**CG30022;CG30023 Persulfide dioxygenase ETHE1, mitochondrial in Drosophila melanogaster**

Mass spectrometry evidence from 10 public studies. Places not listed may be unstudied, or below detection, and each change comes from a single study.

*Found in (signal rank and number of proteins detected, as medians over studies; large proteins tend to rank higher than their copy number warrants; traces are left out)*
  S2R+ cells [#730 of 4200 (1 study)]
  larva [#940 of 5100 (2 studies, 720 to 1200)]
  prepupa [#1700 of 6900 (1 study)]
  testis [#1700 of 5700 (1 study)]
  midgut [#1100 of 1900 (2 studies, 940 to 1200)]
  head [#2100 of 5300 (3 studies, 1800 to 2200)]

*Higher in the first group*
  POLγ exonuclease-deficient mtDNA mutator vs tamas wild-type control [fat body of third instar Drosophila melanogaster larvae]: 2.3x (n=4)
  POLγ exonuclease-deficient mtDNA mutator vs tamas wild-type control [whole third instar Drosophila melanogaster larvae]: 2x (n=4)

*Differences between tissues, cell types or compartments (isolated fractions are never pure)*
  jump muscle vs flight muscle [Drosophila melanogaster]: 1.8x lower (n=2)